== PP_3797 Peptidase, Pseudomonas putida ==

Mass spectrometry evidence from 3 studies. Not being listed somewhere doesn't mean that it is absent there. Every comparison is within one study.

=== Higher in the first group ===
acetate vs glucose as carbon source [Pseudomonas putida KT2440 wild-type strain cultures]: 4.6x (n=3)
evolved strain LSM1 vs parental strain JE3692, both in glucose minimal medium [cells of engineered Pseudomonas putida KT2440 strains]: quantified only in Evolved glucose (n=4)
acetate-evolved clone vs parental strain, both grown in 100 mM acetate [genome-reduced Pseudomonas putida KT2440 SEM1.4 cells grown on acetate minimal medium]: 6.5x (n=4)
gacA E197K and fabB L77P double mutant vs parental strain, both grown in 100 mM acetate [genome-reduced Pseudomonas putida KT2440 SEM1.4 cells grown on acetate minimal medium]: 6.2x (n=4)